## Ankyrin repeat and SAM domain-containing protein 3 (Anks3) in Mus musculus [Q9CZK6]

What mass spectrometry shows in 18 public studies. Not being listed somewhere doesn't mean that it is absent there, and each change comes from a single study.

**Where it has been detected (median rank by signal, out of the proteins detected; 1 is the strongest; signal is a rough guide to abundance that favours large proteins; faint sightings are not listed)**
astrocytes — #1400 of 6200 (1 study)
urine — #900 of 2000 (1 study)
podocytes — #2100 of 7400 (1 study)
kidney — #3500 of 7400 (5 studies, 780 to 6700)
retina — #4700 of 7300 (1 study)
ovary — #5100 of 7900 (1 study)
fibroblasts — #5500 of 7900 (1 study)

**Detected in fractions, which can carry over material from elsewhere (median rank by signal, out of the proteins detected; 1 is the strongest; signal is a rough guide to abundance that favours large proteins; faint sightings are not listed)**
kidney, nuclear extract — #1700 of 7200 (1 study)

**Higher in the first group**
32 °C vs 37 °C, both in 350 mOsm/l medium, in quiescent primary lung fibroblasts from mice, grown to confluence in culture: 2.3x (n=2)

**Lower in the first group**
Myc knockout vs control, in splenic follicular B cells from mice, sorted and activated in culture with anti-IgM and IL-4 for 24 h: quantified only in Control (n=3)
IL-4 vs untreated, in cultured primary mouse mast cells: 1.7x (n=4)
IgE and IL-33 vs untreated, in cultured primary mouse mast cells: 2x (n=4)
IL-4 and IL-33 vs untreated, in cultured primary mouse mast cells: 1.7x (n=4)
IgE, IL-4 and IL-33 vs untreated, in cultured primary mouse mast cells: 1.7x (n=4)

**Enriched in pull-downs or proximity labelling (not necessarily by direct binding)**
Homer1 intrabody-TurboID vs control TurboID, in biotinylated proteins captured from hippocampal CA1 pyramidal neurons of mice: quantified only in Homer1-TurboID (n=4)

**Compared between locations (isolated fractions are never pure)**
kidney vs liver, ZT4, in Mus musculus nuclear extract: 2.8x higher (n=3)
kidney vs liver, ZT7, in Mus musculus nuclear extract: 3.8x higher (n=3)
lung vs liver, ZT7, in Mus musculus nuclear extract: 2.5x lower (n=3)

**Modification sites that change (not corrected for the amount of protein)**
S2 phosphorylation (Q9CZK6): cisplatin (5 µM, 4 h) vs untreated, in mouse embryonic stem cells grown in SILAC medium: 3x higher (n=6)
S2 and/or S5 and/or S9 phosphorylation (Q9CZK6): 32 °C vs 37 °C, both in 350 mOsm/l medium, in quiescent primary lung fibroblasts from mice, grown to confluence in culture: 1.7x higher (n=2)
S225 phosphorylation (Q9CZK6): 32 °C vs 37 °C, both in 350 mOsm/l medium, in quiescent primary lung fibroblasts from mice, grown to confluence in culture: 3x higher (n=2)
S362 phosphorylation (Q9CZK6): 32 °C vs 37 °C, both in 350 mOsm/l medium, in quiescent primary lung fibroblasts from mice, grown to confluence in culture: 2.3x higher (n=2)
S369 phosphorylation (Q9CZK6): 32 °C vs 37 °C, both in 350 mOsm/l medium, in quiescent primary lung fibroblasts from mice, grown to confluence in culture: 1.7x higher (n=2)
S373 phosphorylation (Q9CZK6): 32 °C vs 37 °C, both in 350 mOsm/l medium, in quiescent primary lung fibroblasts from mice, grown to confluence in culture: 1.9x higher (n=2)
T478 and/or S479 phosphorylation (Q9CZK6): pilocarpine-induced status epilepticus vs mock treatment, both 24 h after, diazepam given to both, in hippocampus of adult male C57BL/6N mice: 1.4x higher (n=4)